Title: Plant UBX domain-containing protein 8 (PUX8) in Arabidopsis thaliana

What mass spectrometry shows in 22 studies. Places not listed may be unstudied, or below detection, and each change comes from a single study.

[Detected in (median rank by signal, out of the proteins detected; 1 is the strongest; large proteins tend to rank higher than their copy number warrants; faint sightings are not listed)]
  leaf epidermis: rank 1200 of 3700 (1 study)
  cultured cells: rank 1700 of 5100 (2 studies, 1300 to 2100)
  cell suspension culture: rank 1600 of 4800 (1 study)
  leaf epidermis (Arabidopsis thaliana with Fusarium graminearum): rank 1700 of 3600 (1 study)
  root: rank 2500 of 7600 (3 studies, 2400 to 5300)
  whole plant: rank 2500 of 7700 (2 studies, 2400 to 2600)
  seedling: rank 2900 of 5600 (8 studies, middle half 2300 to 3600)
  shoot: rank 3000 of 6100 (2 studies, 2500 to 3500)
  seed: rank 3400 of 7800 (1 study)
  mature pollen: rank 2400 of 3700 (1 study)

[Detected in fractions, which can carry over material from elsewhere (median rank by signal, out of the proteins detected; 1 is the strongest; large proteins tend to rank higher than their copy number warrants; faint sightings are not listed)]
  cell suspension culture, soluble fraction: rank 1200 of 6000 (1 study)

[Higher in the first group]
  iron deficiency vs control, in rosette leaves of hydroponically grown Arabidopsis thaliana Col-0 plants: 1.5x (n=4)
  Cvi-0 vs Col-0, imbibed seeds, polysomal fraction, in seeds of Arabidopsis thaliana accession Cvi-0 vs seeds of Arabidopsis thaliana accession Col-0: 2.8x (n=3)
  nitrogen starvation vs control with nitrogen, in atg5 knockout, in Arabidopsis thaliana plants: 1.9x (n=4)
  nitrogen starvation vs control with nitrogen, in atg7 knockout, in Arabidopsis thaliana plants: 2.4x (n=4)

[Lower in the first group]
  carbon starvation vs control with carbon, in atg5 knockout, in Arabidopsis thaliana plants: 1.6x (n=4)